**Mus musculus Nthl1 – Endonuclease III-like protein 1**

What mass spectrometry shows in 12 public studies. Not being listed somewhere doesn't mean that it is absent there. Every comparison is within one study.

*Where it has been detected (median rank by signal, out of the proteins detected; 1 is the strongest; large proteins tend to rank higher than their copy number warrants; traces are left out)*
- CD8+ T cells | #3900 of 7200 (2 studies, 2700 to 5200)
- CGR8 cells | #4200 of 6000 (1 study)
- pluripotent stem cells | #4600 of 7000 (1 study)
- microglia | #5100 of 8300 (2 studies, 3500 to 6700)
- glomeruli | #6500 of 9700 (1 study)

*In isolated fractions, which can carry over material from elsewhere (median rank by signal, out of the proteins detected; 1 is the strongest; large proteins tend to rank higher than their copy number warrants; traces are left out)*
- embryonic stem cells, chromatin | #2200 of 7900 (1 study)

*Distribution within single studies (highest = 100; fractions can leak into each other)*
- microglia 100, BV-2 cells 4

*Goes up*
- 2i + LIF medium vs serum + LIF medium [chromatin purified by SPACE from 46C mouse embryonic stem cells]: 2.6x (n=2)
- early pachytene vs zygotene spermatocytes [sorted male germ cells from mouse testis]: 2.3x (n=3)

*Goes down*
- Compound 27 Elovl1 inhibitor (5 days) vs vehicle [cytoplasmic fraction of bone marrow cells from INR leukemic mice co-cultured with bone marrow endothelial cells]: 1.8x (n=3)
- Compound 27 Elovl1 inhibitor (7 days) vs vehicle [membrane fraction of bone marrow cells from INR leukemic mice co-cultured with bone marrow endothelial cells]: 2.3x (n=3)
- Slc6a6 (TauT) knockout vs wild type [Lin-negative leukemia stem cells sorted from spleens of leukemic mice]: 1.6x (n=5)
- zygotene vs leptotene spermatocytes [sorted male germ cells from mouse testis]: 10x (n=3)